ELM2 domain-containing protein (PF3D7_0108500), Plasmodium falciparum [Q8I257]

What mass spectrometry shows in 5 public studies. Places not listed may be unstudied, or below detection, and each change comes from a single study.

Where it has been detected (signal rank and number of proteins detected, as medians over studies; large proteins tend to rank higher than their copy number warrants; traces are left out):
* cultured cells (Plasmodium falciparum with Homo sapiens)	rank 250 of 2500 (1 study)
* cultured cells	rank 520 of 3800 (2 studies, 190 to 860)
* asexual blood stage (Plasmodium falciparum with Homo sapiens)	rank 900 of 5900 (1 study)
* stage V gametocytes	rank 960 of 2300 (1 study)
* gametocytes	rank 1600 of 4300 (1 study)

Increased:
* Plasmodium falciparum gametocytes in cultured human red blood cells | GD1 knockout vs wild type, day 3 | 1.7× (n=5)
* Plasmodium falciparum IGP2 gametocytes in cultured human red blood cells | DPL deletion vs wild type, day 9 | 2.4× (n=4)

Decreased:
* Plasmodium falciparum parasites in cultured human red blood cells, whole cell lysate | GID2 knockout vs wild type | 1.7× (n=5)